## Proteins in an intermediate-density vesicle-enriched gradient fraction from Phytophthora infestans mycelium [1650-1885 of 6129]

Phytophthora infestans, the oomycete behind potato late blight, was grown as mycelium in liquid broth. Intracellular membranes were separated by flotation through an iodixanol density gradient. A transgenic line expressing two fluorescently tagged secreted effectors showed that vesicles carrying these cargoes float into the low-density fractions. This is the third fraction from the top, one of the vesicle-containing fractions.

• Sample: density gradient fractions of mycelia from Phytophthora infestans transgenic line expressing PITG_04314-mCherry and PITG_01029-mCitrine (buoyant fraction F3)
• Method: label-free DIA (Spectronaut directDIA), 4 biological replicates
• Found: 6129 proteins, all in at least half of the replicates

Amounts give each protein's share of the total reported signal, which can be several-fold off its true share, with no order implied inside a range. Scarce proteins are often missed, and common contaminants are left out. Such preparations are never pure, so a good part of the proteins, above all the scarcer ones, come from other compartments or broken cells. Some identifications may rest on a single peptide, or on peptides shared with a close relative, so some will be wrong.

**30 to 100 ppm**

| gene | protein name |
| --- | --- |
| PITG_00049 | conserved hypothetical protein |
| PITG_00069 | conserved hypothetical protein |
| PITG_00144 | conserved hypothetical protein |
| PITG_00165 | conserved hypothetical protein |
| PITG_00396 | aspartyl protease family A01B, putative |
| PITG_00457 | conserved hypothetical protein |
| PITG_00523 | conserved hypothetical protein |
| PITG_00597 | conserved hypothetical protein |
| PITG_00665 | conserved hypothetical protein |
| PITG_00695 | importin, putative |
| PITG_00703 | 2,4-dienoyl-CoA reductase |
| PITG_00747 | hydroxymethylglutaryl-CoA lyase, mitochondrial precursor |
| PITG_00748 | conserved hypothetical protein |
| PITG_00864 | conserved hypothetical protein |
| PITG_00884 | conserved hypothetical protein |
| PITG_00931 | conserved hypothetical protein |
| PITG_00973 | conserved hypothetical protein |
| PITG_01030 | SWI4 1, Peter Pan-like protein suppressor |
| PITG_01031 | conserved hypothetical protein |
| PITG_01086 | conserved hypothetical protein |
| PITG_01193 | aspartate aminotransferase, putative |
| PITG_01283 | glycoside hydrolase, putative |
| PITG_01389 | proteasome subunit beta type-5, putative |
| PITG_01407 | D-isomer specific 2-hydroxyacid dehydrogenase, putative |
| PITG_01436 | conserved hypothetical protein |
| PITG_01462 | lactase-phlorizin hydrolase, putative |
| PITG_01511 | conserved hypothetical protein |
| PITG_01818 | homeodomain transcription factor, putative |
| PITG_01991 | conserved hypothetical protein |
| PITG_01997 | dynein 1 light intermediate chain, putative |
| PITG_02114 | aspartyl aminopeptidase, putative |
| PITG_02161 | conserved hypothetical protein |
| PITG_02273 | conserved hypothetical protein |
| PITG_02399 | conserved hypothetical protein |
| PITG_02482 | ATP-dependent RNA helicase DHX8 |
| PITG_02506 | conserved hypothetical protein |
| PITG_02545 | pectinesterase, putative |
| PITG_02560 | tRNA (cytosine-5-)-methyltransferase NSUN2-like protein |
| PITG_02623 | aspartyl protease family A01B, putative |
| PITG_02660 | conserved hypothetical protein |
| PITG_02762 | protein kinase, putative |
| PITG_02821 | vacuolar-processing enzyme, putative |
| PITG_02980 | conserved hypothetical protein |
| PITG_03038 | Major Facilitator Superfamily (MFS) |
| PITG_03094 | conserved hypothetical protein |
| PITG_03150 | proteasome subunit alpha type-3, putative |
| PITG_03301 | DEAD/DEAH box RNA helicase, putative |
| PITG_03407 | conserved hypothetical protein |
| PITG_03464 | aldehyde dehydrogenase, putative |
| PITG_03493 | amidophosphoribosyltransferase |
| PITG_03530 | alpha-aminoadipic semialdehyde synthase, putative |
| PITG_03642 | conserved hypothetical protein |
| PITG_03740 | P-type ATPase (P-ATPase) Superfamily |
| PITG_03768 | 50S ribosomal protein L4 |
| PITG_03897 | conserved hypothetical protein |
| PITG_03903 | conserved hypothetical protein |
| PITG_03934 | protein kinase, putative |
| PITG_04131 | glycoside hydrolase, putative |
| PITG_04270 | sulfatase-like protein |
| PITG_04435 | Crinkler (CRN) family protein |
| PITG_04508 | conserved hypothetical protein |
| PITG_04529 | formin-homology 2 domain-containing protein |
| PITG_04553 | conserved hypothetical protein |
| PITG_04681 | serine/threonine-protein phosphatase PP1-gamma catalytic subunit |
| PITG_04707 | conserved hypothetical protein |
| PITG_04747 | conserved hypothetical protein |
| PITG_04862 | RNA binding protein, putative |
| PITG_05006 | U1 small nuclear ribonucleoprotein A |
| PITG_05141 | actin-like protein |
| PITG_05234 | conserved hypothetical protein |
| PITG_05245 | imidazole glycerol phosphate synthase hisHF, putative |
| PITG_05302 | replication factor C subunit 5 |
| PITG_05480 | conserved hypothetical protein |
| PITG_05485 | peroxisomal acyl-coenzyme A oxidase, putative |
| PITG_05502 | calcineurin-like phosphoesterase, putative |
| PITG_05805 | tryptophan synthase |
| PITG_05822 | conserved hypothetical protein |
| PITG_05990 | myb-like DNA-binding protein, putative |
| PITG_06220 | conserved hypothetical protein |
| PITG_06324 | hypothetical protein |
| PITG_06449 | pyruvate carboxylase, putative |
| PITG_06510 | conserved hypothetical protein |
| PITG_06514 | calmodulin |
| PITG_06538 | ATP-binding Cassette (ABC) Superfamily |
| PITG_06692 | serine protease family S09X, putative |
| PITG_06821 | eukaryotic initiation factor 4E, putative |
| PITG_06869 | conserved hypothetical protein |
| PITG_06891 | S-formylglutathione hydrolase, putative |
| PITG_06907 | regulator of chromosome condensation (RCC1)-like protein |
| PITG_06948 | ubiquitin-conjugating enzyme E2, putative |
| PITG_06986 | 5'-3' exoribonuclease, putative |
| PITG_07029 | palmitoyl-protein thioesterase 1, putative |
| PITG_07115 | ATP-binding Cassette (ABC) Superfamily |
| PITG_07233 | GPI inositol-deacylase, putative |
| PITG_07247 | conserved hypothetical protein |
| PITG_07283 | threonine dehydratase catabolic, putative |
| PITG_07284 | SEC14 cytosolic factor, putative |
| PITG_07289 | phosphatidylinositol kinase |
| PITG_07384 | isoamyl acetate-hydrolyzing esterase 1 |
| PITG_07573 | conserved hypothetical protein |
| PITG_07638 | phospholipase A2, putative |
| PITG_07701 | ubiquinone/menaquinone biosynthesis methyltransferase ubiE |
| PITG_07716 | ATP-binding Cassette (ABC) Superfamily |
| PITG_07778 | conserved hypothetical protein |
| PITG_07846 | glycylpeptide N-tetradecanoyltransferase 2 |
| PITG_07916 | protein kinase, putative |
| PITG_07960 | alpha-tubulin, putative |
| PITG_07968 | protein kinase, putative |
| PITG_07971 | conserved hypothetical protein |
| PITG_07975 | methylcrotonoyl-CoA carboxylase beta chain, mitochondrial precursor |
| PITG_08011 | pre-mRNA-splicing factor RSE1 |
| PITG_08023 | HECT E3 ubiquitin ligase, putative |
| PITG_08026 | DEAD/DEAH box RNA helicase, putative |
| PITG_08061 | hydroxyacyl-coenzyme A dehydrogenase, mitochondrial precursor |
| PITG_08131 | oxidoreductase htatip2-like protein |
| PITG_08138 | conserved hypothetical protein |
| PITG_08183 | conserved hypothetical protein |
| PITG_08188 | conserved hypothetical protein |
| PITG_08383 | DNA-directed RNA polymerase III largest subunit |
| PITG_08408 | conserved hypothetical protein |
| PITG_08440 | tRNA (uracil-5-)-methyltransferase |
| PITG_08570 | serine protease family S28, putative |
| PITG_08659 | conserved hypothetical protein |
| PITG_08692 | conserved hypothetical protein |
| PITG_08696 | iron-sulfur cluster scaffold protein Nfu-like protein |
| PITG_08711 | hsp90-like protein |
| PITG_08808 | calcyphosin-like protein |
| PITG_08834 | ribosomal protein L37e, putative |
| PITG_08946 | conserved hypothetical protein |
| PITG_08974 | conserved hypothetical protein |
| PITG_09006 | conserved hypothetical protein |
| PITG_09221 | glutaredoxin, putative |
| PITG_09242 | conserved hypothetical protein |
| PITG_09342 | Major Facilitator Superfamily (MFS) |
| PITG_09389 | trehalose-phosphatase, putative |
| PITG_09448 | conserved hypothetical protein |
| PITG_09452 | MMP37-like protein |
| PITG_09536 | phosphoribosylaminoimidazole-succinocarboxamide synthase |
| PITG_09721 | conserved hypothetical protein |
| PITG_09727 | conserved hypothetical protein |
| PITG_09951 | dicer-like, putative |
| PITG_09986 | conserved hypothetical protein |
| PITG_10004 | selenoprotein W-related family, putative |
| PITG_10016 | conserved hypothetical protein |
| PITG_10027 | alpha-N-acetylglucosaminidase (NAGLU), putative |
| PITG_10117 | ATP-binding Cassette (ABC) superfamily |
| PITG_10203 | conserved hypothetical protein |
| PITG_10543 | conserved hypothetical protein |
| PITG_10616 | endoplasmic reticulum-Golgi intermediate compartment protein, putative |
| PITG_10663 | Multidrug/Oligosaccharidyl-lipid/Polysaccharide (MOP) Flippase Superfamily |
| PITG_10750 | beta-glucan synthesis-associated protein, putative |
| PITG_11029 | conserved hypothetical protein |
| PITG_11037 | conserved hypothetical protein |
| PITG_11075 | conserved hypothetical protein |
| PITG_11086 | HIT domain-containing protein, putative |
| PITG_11271 | conserved hypothetical protein |
| PITG_11702 | conserved hypothetical protein |
| PITG_11895 | conserved hypothetical protein |
| PITG_12266 | inositol-3,4-bisphosphate 4-phosphatase, putative |
| PITG_12295 | copine, putative |
| PITG_12342 | sulfite oxidase, putative |
| PITG_12348 | conserved hypothetical protein |
| PITG_12524 | elongation factor 3, putative |
| PITG_12692 | conserved hypothetical protein |
| PITG_12694 | protein transport protein SEC13 |
| PITG_12697 | 30S ribosomal protein S9 |
| PITG_12753 | importin subunit alpha, putative |
| PITG_12757 | alpha-ketoglutarate-dependent sulfonate dioxygenase, putative |
| PITG_12818 | glutamate carboxypeptidase, putative |
| PITG_12867 | tRNA (guanine-N(1)-)-methyltransferase, putative |
| PITG_12913 | conserved hypothetical protein |
| PITG_12919 | conserved hypothetical protein |
| PITG_13015 | conserved hypothetical protein |
| PITG_13016 | pescadillo-like protein |
| PITG_13152 | conserved hypothetical protein |
| PITG_13332 | conserved hypothetical protein |
| PITG_13558 | ATP-binding Cassette (ABC) Superfamily |
| PITG_13635 | choline transporter-like protein |
| PITG_13677 | phosphatidylinositol-4-phosphate-5-kinase (PIPK-D7/GPCR-PIPK) |
| PITG_13722 | conserved hypothetical protein |
| PITG_13729 | conserved hypothetical protein |
| PITG_13745 | vacuolar protein sorting-associated protein, putative |
| PITG_13806 | conserved hypothetical protein |
| PITG_13977 | serine/threonine-protein phosphatase 6 regulatory subunit, putative |
| PITG_13986 | trafficking protein particle complex subunit 3 |
| PITG_14156 | protein kinase, putative |
| PITG_14260 | FACT complex subunit SSRP1, putative |
| PITG_14380 | lon protease, putative |
| PITG_14407 | conserved hypothetical protein |
| PITG_14441 | cytoskeleton-associated protein, putative |
| PITG_14613 | conserved hypothetical protein |
| PITG_14637 | conserved hypothetical protein |
| PITG_14722 | 12-oxophytodienoate reductase, putative |
| PITG_14723 | conserved hypothetical protein |
| PITG_14919 | transmembrane protein, putative |
| PITG_14966 | CDP-diacylglycerol-glycerol-3-phosphate 3-phosphatidyltransferase, putative |
| PITG_15228 | transmembrane protein, putative |
| PITG_15817 | calpain-like protein |
| PITG_15998 | phospholipase A-2-activating protein, putative |
| PITG_16043 | conserved hypothetical protein |
| PITG_16054 | 60S ribosomal export protein nmd3, putative |
| PITG_16113 | conserved hypothetical protein |
| PITG_16183 | adhesin-like protein |
| PITG_16359 | UTP-glucose-1-phosphate uridylyltransferase |
| PITG_16376 | conserved hypothetical protein |
| PITG_16659 | DNA-directed RNA polymerase I and III subunit RPAC1, putative |
| PITG_16813 | Rio kinase |
| PITG_16912 | ATP-binding Cassette (ABC) Superfamily |
| PITG_17129 | copper-transporting ATPase, putative |
| PITG_17136 | Rab8 family GTPase, putative |
| PITG_17316 | secreted RxLR effector peptide protein, putative |
| PITG_17479 | conserved hypothetical protein |
| PITG_17786 | argininosuccinate lyase |
| PITG_18001 | ubiquitin, putative |
| PITG_18014 | conserved hypothetical protein |
| PITG_18091 | structural maintenance of chromosomes protein, putative |
| PITG_18106 | vacuolar protein sorting-associated protein, putative |
| PITG_18189 | conserved hypothetical protein |
| PITG_19038 | conserved hypothetical protein |
| PITG_19111 | conserved hypothetical protein |
| PITG_19124 | endoplasmic reticulum-Golgi intermediate compartment protein, putative |
| PITG_19183 | conserved hypothetical protein |
| PITG_19472 | ubiquitin-specific protease, putative |
| PITG_19668 | conserved hypothetical protein |
| PITG_19855 | hypothetical protein |
| PITG_20103 | mitogen-activated protein kinase, putative |
| PITG_20121 | conserved hypothetical protein |
| PITG_20192 | ORM1-like protein |
| PITG_21000 | conserved hypothetical protein |
| PITG_21173 | nucleotide-binding protein 1 |
| PITG_21596 | actin-related protein 2/3 complex subunit, putative |
| PITG_21626 | ATP-binding cassette protein, putative |
| PITG_21720 | conserved hypothetical protein |
| PITG_22839 | nuclear mitotic apparatus protein, putative |
| PITG_22858 | conserved hypothetical protein |
| PITG_22958 | conserved hypothetical protein |